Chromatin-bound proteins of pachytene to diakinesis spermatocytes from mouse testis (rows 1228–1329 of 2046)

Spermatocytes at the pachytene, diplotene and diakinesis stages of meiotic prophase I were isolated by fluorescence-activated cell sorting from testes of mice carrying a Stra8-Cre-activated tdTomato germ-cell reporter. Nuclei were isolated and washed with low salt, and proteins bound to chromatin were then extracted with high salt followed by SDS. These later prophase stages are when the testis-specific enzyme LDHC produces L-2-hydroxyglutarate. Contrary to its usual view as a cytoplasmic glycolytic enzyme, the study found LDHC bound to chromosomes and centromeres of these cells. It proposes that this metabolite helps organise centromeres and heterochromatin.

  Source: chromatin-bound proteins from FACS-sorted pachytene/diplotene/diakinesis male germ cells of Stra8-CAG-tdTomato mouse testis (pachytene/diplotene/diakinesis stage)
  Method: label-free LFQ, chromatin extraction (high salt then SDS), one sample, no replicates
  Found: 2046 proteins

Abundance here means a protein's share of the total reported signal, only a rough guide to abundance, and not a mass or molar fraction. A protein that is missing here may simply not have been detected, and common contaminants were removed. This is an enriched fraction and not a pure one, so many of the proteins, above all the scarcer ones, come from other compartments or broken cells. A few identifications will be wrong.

{"rank": 1228, "gene name": "Hells", "accession": "Q60848", "protein name": "Lymphocyte-specific helicase", "share (ppm)": 46, "annotated in": "nucleus"}
{"rank": 1229, "gene name": "Sec62", "accession": "Q8BU14", "protein name": "Translocation protein SEC62", "share (ppm)": 46, "annotated in": "endoplasmic reticulum"}
{"rank": 1230, "gene name": "Mycbp2", "accession": "Q7TPH6", "protein name": "E3 ubiquitin-protein ligase MYCBP2", "share (ppm)": 46, "annotated in": "nucleus and cell projection"}
{"rank": 1231, "gene name": "Rdh11", "accession": "Q9QYF1", "protein name": "Retinol dehydrogenase 11", "share (ppm)": 45, "annotated in": "endoplasmic reticulum"}
{"rank": 1232, "gene name": "Dnah17", "accession": "Q69Z23", "protein name": "Dynein axonemal heavy chain 17", "share (ppm)": 45, "annotated in": "cytoplasm and cytoskeleton"}
{"rank": 1233, "gene name": "Rfc4", "accession": "Q99J62", "protein name": "Replication factor C subunit 4", "share (ppm)": 45, "annotated in": "nucleus"}
{"rank": 1234, "gene name": "Dnaaf1", "accession": "Q9D2H9", "protein name": "Dynein axonemal assembly factor 1", "share (ppm)": 45, "annotated in": "cell projection and cilium"}
{"rank": 1235, "gene name": "Rnmt", "accession": "Q9D0L8", "protein name": "mRNA cap guanine-N(7) methyltransferase", "share (ppm)": 45, "annotated in": "nucleus"}
{"rank": 1236, "gene name": "Taf5", "accession": "Q8C092", "protein name": "Transcription initiation factor TFIID subunit 5", "share (ppm)": 45, "annotated in": "nucleus"}
{"rank": 1237, "gene name": "Exosc5", "accession": "Q9CRA8", "protein name": "Exosome complex component RRP46", "share (ppm)": 45, "annotated in": "nucleus and nucleolus"}
{"rank": 1238, "gene name": "Wdr11", "accession": "Q8K1X1", "protein name": "WD repeat-containing protein 11", "share (ppm)": 45, "annotated in": "cytoplasm and cytoskeleton"}
{"rank": 1239, "gene name": "Dnaja3", "accession": "Q99M87", "protein name": "DnaJ homolog subfamily A member 3, mitochondrial", "share (ppm)": 44, "annotated in": "mitochondrion and cytoplasm"}
{"rank": 1240, "gene name": "Ccdc73", "accession": "Q8CDM4", "protein name": "Coiled-coil domain-containing protein 73", "share (ppm)": 44, "annotated in": ""}
{"rank": 1241, "gene name": "Pom121", "accession": "Q8K3Z9", "protein name": "Nuclear envelope pore membrane protein POM 121", "share (ppm)": 44, "annotated in": "nucleus and nuclear pore complex"}
{"rank": 1242, "gene name": "Wbp4", "accession": "Q61048", "protein name": "WW domain-binding protein 4", "share (ppm)": 44, "annotated in": "nucleus"}
{"rank": 1243, "gene name": "Ndufs7", "accession": "Q9DC70", "protein name": "NADH dehydrogenase [ubiquinone] iron-sulfur protein 7, mitochondrial", "share (ppm)": 44, "annotated in": "mitochondrion"}
{"rank": 1244, "gene name": "Gemin4", "accession": "Q6P6L6", "protein name": "Gem (Nuclear organelle) associated protein 4", "share (ppm)": 44, "annotated in": ""}
{"rank": 1245, "gene name": "Dnaaf10", "accession": "Q8BGF3", "protein name": "Dynein axonemal assembly factor 10", "share (ppm)": 44, "annotated in": "dynein axonemal particle"}
{"rank": 1246, "gene name": "Yeats4", "accession": "Q9CR11", "protein name": "YEATS domain-containing protein 4", "share (ppm)": 44, "annotated in": "nucleus"}
{"rank": 1247, "gene name": "Zwilch", "accession": "Q8R060", "protein name": "Protein zwilch homolog", "share (ppm)": 44, "annotated in": "chromosome and centromere"}
{"rank": 1248, "gene name": "Cfap57", "accession": "Q9D180", "protein name": "Cilia- and flagella-associated protein 57", "share (ppm)": 44, "annotated in": "cytoplasm and cytoskeleton"}
{"rank": 1249, "gene name": "Eefsec", "accession": "Q9JHW4", "protein name": "Selenocysteine-specific elongation factor", "share (ppm)": 44, "annotated in": "cytoplasm and nucleus"}
{"rank": 1250, "gene name": "Xrcc6", "accession": "P23475", "protein name": "X-ray repair cross-complementing protein 6", "share (ppm)": 44, "annotated in": "nucleus and chromosome"}
{"rank": 1251, "gene name": "Paxbp1", "accession": "P58501", "protein name": "PAX3- and PAX7-binding protein 1", "share (ppm)": 44, "annotated in": "nucleus"}
{"rank": 1252, "gene name": "Kif22", "accession": "Q3V300", "protein name": "Kinesin-like protein KIF22", "share (ppm)": 44, "annotated in": "nucleus and cytoplasm"}
{"rank": 1253, "gene name": "Tomm70", "accession": "Q9CZW5", "protein name": "Mitochondrial import receptor subunit TOM70", "share (ppm)": 44, "annotated in": "mitochondrion"}
{"rank": 1254, "gene name": "Ift81", "accession": "O35594", "protein name": "Intraflagellar transport protein 81 homolog", "share (ppm)": 44, "annotated in": "cell projection and cilium"}
{"rank": 1255, "gene name": "Ift80", "accession": "Q8K057", "protein name": "Intraflagellar transport protein 80 homolog", "share (ppm)": 43, "annotated in": "cytoplasm and cytoskeleton"}
{"rank": 1256, "gene name": "Ywhaq", "accession": "P68254", "protein name": "14-3-3 protein theta", "share (ppm)": 43, "annotated in": "cytoplasm"}
{"rank": 1257, "gene name": "Psmd3", "accession": "P14685", "protein name": "26S proteasome non-ATPase regulatory subunit 3", "share (ppm)": 43, "annotated in": ""}
{"rank": 1258, "gene name": "Rrp1", "accession": "P56183", "protein name": "Ribosomal RNA processing protein 1 homolog A", "share (ppm)": 43, "annotated in": "nucleus and nucleolus"}
{"rank": 1259, "gene name": "Vps35", "accession": "Q9EQH3", "protein name": "Vacuolar protein sorting-associated protein 35", "share (ppm)": 43, "annotated in": "cytoplasm and membrane"}
{"rank": 1260, "gene name": "Nelfe", "accession": "P19426", "protein name": "Negative elongation factor E", "share (ppm)": 43, "annotated in": "nucleus and chromosome"}
{"rank": 1261, "gene name": "Gpatch1", "accession": "Q9DBM1", "protein name": "G patch domain-containing protein 1", "share (ppm)": 43, "annotated in": ""}
{"rank": 1262, "gene name": "Psmc2", "accession": "P46471", "protein name": "26S proteasome regulatory subunit 7", "share (ppm)": 43, "annotated in": "cytoplasm"}
{"rank": 1263, "gene name": "Atp5pb", "accession": "Q9CQQ7", "protein name": "ATP synthase peripheral stalk subunit b, mitochondrial", "share (ppm)": 43, "annotated in": "mitochondrion"}
{"rank": 1264, "gene name": "Spata33", "accession": "Q8C624", "protein name": "Spermatogenesis-associated protein 33", "share (ppm)": 43, "annotated in": "cytoplasm and cytosol"}
{"rank": 1265, "gene name": "Akap8l", "accession": "Q9R0L7", "protein name": "A-kinase anchor protein 8-like", "share (ppm)": 43, "annotated in": "nucleus and pml body"}
{"rank": 1266, "gene name": "Ints11", "accession": "Q9CWS4", "protein name": "Integrator complex subunit 11", "share (ppm)": 43, "annotated in": "nucleus and cytoplasm"}
{"rank": 1267, "gene name": "Donson", "accession": "Q9QXP4", "protein name": "Protein downstream neighbor of Son", "share (ppm)": 43, "annotated in": "nucleus"}
{"rank": 1268, "gene name": "Tfcp2", "accession": "Q9ERA0", "protein name": "Alpha-globin transcription factor CP2", "share (ppm)": 43, "annotated in": "nucleus"}
{"rank": 1269, "gene name": "Vrk2", "accession": "Q8BN21", "protein name": "Serine/threonine-protein kinase VRK2", "share (ppm)": 42, "annotated in": "cytoplasm and endoplasmic reticulum"}
{"rank": 1270, "gene name": "Utp20", "accession": "Q5XG71", "protein name": "Small subunit processome component 20 homolog", "share (ppm)": 42, "annotated in": "nucleus and nucleolus"}
{"rank": 1271, "gene name": "Tmed10", "accession": "Q9D1D4", "protein name": "Transmembrane emp24 domain-containing protein 10", "share (ppm)": 42, "annotated in": "endoplasmic reticulum and Golgi"}
{"rank": 1272, "gene name": "Rsbn1", "accession": "Q80T69", "protein name": "Lysine-specific demethylase 9", "share (ppm)": 42, "annotated in": "nucleus"}
{"rank": 1273, "gene name": "Birc5", "accession": "O70201", "protein name": "Baculoviral IAP repeat-containing protein 5", "share (ppm)": 42, "annotated in": "cytoplasm and nucleus"}
{"rank": 1274, "gene name": "Ccnb2", "accession": "P30276", "protein name": "G2/mitotic-specific cyclin-B2", "share (ppm)": 42, "annotated in": ""}
{"rank": 1275, "gene name": "Taf6", "accession": "Q62311", "protein name": "Transcription initiation factor TFIID subunit 6", "share (ppm)": 42, "annotated in": "nucleus"}
{"rank": 1276, "gene name": "Aatf", "accession": "Q9JKX4", "protein name": "Protein AATF", "share (ppm)": 42, "annotated in": "nucleus and nucleolus"}
{"rank": 1277, "gene name": "Chd8", "accession": "Q09XV5", "protein name": "Chromodomain-helicase-DNA-binding protein 8", "share (ppm)": 42, "annotated in": "nucleus"}
{"rank": 1278, "gene name": "Psmc3", "accession": "O88685", "protein name": "26S proteasome regulatory subunit 6A", "share (ppm)": 42, "annotated in": "cytoplasm and nucleus"}
{"rank": 1279, "gene name": "Sap30bp", "accession": "Q02614", "protein name": "SAP30-binding protein", "share (ppm)": 42, "annotated in": "nucleus"}
{"rank": 1280, "gene name": "Ola1", "accession": "Q9CZ30", "protein name": "Obg-like ATPase 1", "share (ppm)": 41, "annotated in": "cytoplasm and nucleus"}
{"rank": 1281, "gene name": "Mau2", "accession": "Q9D2X5", "protein name": "MAU2 chromatid cohesion factor homolog", "share (ppm)": 41, "annotated in": "nucleus and nucleoplasm"}
{"rank": 1282, "gene name": "Nsrp1", "accession": "Q5NCR9", "protein name": "Nuclear speckle splicing regulatory protein 1", "share (ppm)": 41, "annotated in": "nucleus"}
{"rank": 1283, "gene name": "Imp3", "accession": "Q921Y2", "protein name": "U3 small nucleolar ribonucleoprotein protein IMP3", "share (ppm)": 41, "annotated in": "nucleus and nucleolus"}
{"rank": 1284, "gene name": "Cnot11", "accession": "Q9CWN7", "protein name": "CCR4-NOT transcription complex subunit 11", "share (ppm)": 41, "annotated in": "cytoplasm and nucleus"}
{"rank": 1285, "gene name": "Ccp110", "accession": "Q7TSH4", "protein name": "Centriolar coiled-coil protein of 110 kDa", "share (ppm)": 41, "annotated in": "cytoplasm and cytoskeleton"}
{"rank": 1286, "gene name": "Dnajc11", "accession": "Q5U458", "protein name": "DnaJ homolog subfamily C member 11", "share (ppm)": 41, "annotated in": "mitochondrion"}
{"rank": 1287, "gene name": "Hspd1", "accession": "P63038", "protein name": "60 kDa heat shock protein, mitochondrial", "share (ppm)": 41, "annotated in": "mitochondrion"}
{"rank": 1288, "gene name": "Cnot9", "accession": "Q9JKY0", "protein name": "CCR4-NOT transcription complex subunit 9", "share (ppm)": 41, "annotated in": "nucleus and cytoplasm"}
{"rank": 1289, "gene name": "Nphp1", "accession": "Q9QY53", "protein name": "Nephrocystin-1", "share (ppm)": 41, "annotated in": "cell junction and adherens junction"}
{"rank": 1290, "gene name": "Eps8l3", "accession": "Q91WL0", "protein name": "Epidermal growth factor receptor kinase substrate 8-like protein 3", "share (ppm)": 41, "annotated in": "cytoplasm"}
{"rank": 1291, "gene name": "Csnk2a1", "accession": "Q60737", "protein name": "Casein kinase II subunit alpha", "share (ppm)": 41, "annotated in": "nucleus"}
{"rank": 1292, "gene name": "Dhx36", "accession": "Q8VHK9", "protein name": "ATP-dependent DNA/RNA helicase DHX36", "share (ppm)": 41, "annotated in": "nucleus and cytoplasm"}
{"rank": 1293, "gene name": "Ndufs3", "accession": "Q9DCT2", "protein name": "NADH dehydrogenase [ubiquinone] iron-sulfur protein 3, mitochondrial", "share (ppm)": 41, "annotated in": "mitochondrion"}
{"rank": 1294, "gene name": "Zranb2", "accession": "Q9R020", "protein name": "Zinc finger Ran-binding domain-containing protein 2", "share (ppm)": 41, "annotated in": "nucleus"}
{"rank": 1295, "gene name": "Eif1ax/Eif1a", "accession": "Q8BMJ3", "protein name": "Eukaryotic translation initiation factor 1A, X-chromosomal", "share (ppm)": 41, "annotated in": "cytoplasm"}
{"rank": 1296, "gene name": "Vps26a", "accession": "P40336", "protein name": "Vacuolar protein sorting-associated protein 26A", "share (ppm)": 40, "annotated in": "cytoplasm and endosome membrane"}
{"rank": 1297, "gene name": "Ift57", "accession": "Q8BXG3", "protein name": "Intraflagellar transport protein 57 homolog", "share (ppm)": 40, "annotated in": "cell projection and cilium"}
{"rank": 1298, "gene name": "Marf1", "accession": "Q8BJ34", "protein name": "Meiosis regulator and mRNA stability factor 1", "share (ppm)": 40, "annotated in": "peroxisome"}
{"rank": 1299, "gene name": "Rad21", "accession": "Q61550", "protein name": "Double-strand-break repair protein rad21 homolog", "share (ppm)": 40, "annotated in": "nucleus and chromosome"}
{"rank": 1300, "gene name": "Brix1", "accession": "Q9DCA5", "protein name": "Ribosome biogenesis protein BRX1 homolog", "share (ppm)": 40, "annotated in": "nucleus and nucleolus"}
{"rank": 1301, "gene name": "Bmp2k", "accession": "Q91Z96", "protein name": "BMP-2-inducible protein kinase", "share (ppm)": 40, "annotated in": "nucleus"}
{"rank": 1302, "gene name": "Plekha5", "accession": "E9Q6H8", "protein name": "Pleckstrin homology domain containing, family A member 5", "share (ppm)": 40, "annotated in": ""}
{"rank": 1303, "gene name": "Pot1b", "accession": "Q3TNS5", "protein name": "Protection of telomeres protein 1", "share (ppm)": 40, "annotated in": ""}
{"rank": 1304, "gene name": "Zmym2", "accession": "Q9CU65", "protein name": "Zinc finger MYM-type protein 2", "share (ppm)": 40, "annotated in": "nucleus"}
{"rank": 1305, "gene name": "Scaf8", "accession": "Q6DID3", "protein name": "SR-related and CTD-associated factor 8", "share (ppm)": 40, "annotated in": "nucleus"}
{"rank": 1306, "gene name": "Tfb1m", "accession": "Q8JZM0", "protein name": "Dimethyladenosine transferase 1, mitochondrial", "share (ppm)": 40, "annotated in": "mitochondrion"}
{"rank": 1307, "gene name": "Tma16", "accession": "Q9CR02", "protein name": "Translation machinery-associated protein 16", "share (ppm)": 40, "annotated in": "nucleus"}
{"rank": 1308, "gene name": "Pwp2", "accession": "Q8BU03", "protein name": "Periodic tryptophan protein 2 homolog", "share (ppm)": 40, "annotated in": "nucleus and nucleolus"}
{"rank": 1309, "gene name": "Cse1l", "accession": "Q9ERK4", "protein name": "Exportin-2", "share (ppm)": 40, "annotated in": "cytoplasm and nucleus"}
{"rank": 1310, "gene name": "Dnaaf2", "accession": "Q8BPI1", "protein name": "Protein kintoun", "share (ppm)": 40, "annotated in": "cytoplasm and dynein axonemal particle"}
{"rank": 1311, "gene name": "Noc4l", "accession": "Q8BHY2", "protein name": "Nucleolar complex protein 4 homolog", "share (ppm)": 40, "annotated in": "nucleus and nucleolus"}
{"rank": 1312, "gene name": "Clasp2", "accession": "Q8BRT1", "protein name": "CLIP-associating protein 2", "share (ppm)": 40, "annotated in": "cytoplasm and cytoskeleton"}
{"rank": 1313, "gene name": "Nploc4", "accession": "P60670", "protein name": "Nuclear protein localization protein 4 homolog", "share (ppm)": 39, "annotated in": "cytoplasm and cytosol"}
{"rank": 1314, "gene name": "Parp12", "accession": "Q8BZ20", "protein name": "Protein mono-ADP-ribosyltransferase PARP12", "share (ppm)": 39, "annotated in": "nucleus and Golgi"}
{"rank": 1315, "gene name": "Nktr", "accession": "P30415", "protein name": "NK-tumor recognition protein", "share (ppm)": 39, "annotated in": "cell membrane"}
{"rank": 1316, "gene name": "Mbd3", "accession": "Q9Z2D8", "protein name": "Methyl-CpG-binding domain protein 3", "share (ppm)": 39, "annotated in": "nucleus and chromosome"}
{"rank": 1317, "gene name": "Sin3a", "accession": "Q60520", "protein name": "Paired amphipathic helix protein Sin3a", "share (ppm)": 39, "annotated in": "nucleus and nucleolus"}
{"rank": 1318, "gene name": "Atxn2", "accession": "F6U2C2", "protein name": "Ataxin 2", "share (ppm)": 39, "annotated in": ""}
{"rank": 1319, "gene name": "Eif3d", "accession": "O70194", "protein name": "Eukaryotic translation initiation factor 3 subunit D", "share (ppm)": 39, "annotated in": "cytoplasm"}
{"rank": 1320, "gene name": "Rcn2", "accession": "Q8BP92", "protein name": "Reticulocalbin-2", "share (ppm)": 39, "annotated in": "endoplasmic reticulum"}
{"rank": 1321, "gene name": "Exosc10", "accession": "P56960", "protein name": "Exosome complex component 10", "share (ppm)": 39, "annotated in": "cytoplasm and nucleus"}
{"rank": 1322, "gene name": "Cers3", "accession": "Q1A3B0", "protein name": "Ceramide synthase 3", "share (ppm)": 39, "annotated in": "endoplasmic reticulum"}
{"rank": 1323, "gene name": "Ogg1", "accession": "O08760", "protein name": "N-glycosylase/DNA lyase", "share (ppm)": 39, "annotated in": "nucleus and nucleoplasm"}
{"rank": 1324, "gene name": "Ndufa12", "accession": "Q7TMF3", "protein name": "NADH dehydrogenase [ubiquinone] 1 alpha subcomplex subunit 12", "share (ppm)": 39, "annotated in": "mitochondrion"}
{"rank": 1325, "gene name": "Drc1", "accession": "Q3USS3", "protein name": "Dynein regulatory complex protein 1", "share (ppm)": 39, "annotated in": "cytoplasm and cytoskeleton"}
{"rank": 1326, "gene name": "Cfl2", "accession": "P45591", "protein name": "Cofilin-2", "share (ppm)": 39, "annotated in": "nucleus and cytoplasm"}
{"rank": 1327, "gene name": "Cenpf", "accession": "E9Q3P4", "protein name": "Centromere protein F", "share (ppm)": 39, "annotated in": ""}
{"rank": 1328, "gene name": "Ints5", "accession": "Q8CHT3", "protein name": "Integrator complex subunit 5", "share (ppm)": 39, "annotated in": "nucleus and cytoplasm"}
{"rank": 1329, "gene name": "Gm8334", "accession": "F7CD45", "protein name": "", "share (ppm)": 39, "annotated in": ""}